Neurospora crassa ppm-1, 6-phosphogluconolactonase

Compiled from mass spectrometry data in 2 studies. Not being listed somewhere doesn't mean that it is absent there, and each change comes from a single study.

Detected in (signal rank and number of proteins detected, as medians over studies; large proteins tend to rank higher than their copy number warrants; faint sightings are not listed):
* conidia: rank 510 of 3600 (1 study)
* mycelium: rank 610 of 3600 (1 study)
* cultured cells: rank 700 of 3600 (1 study)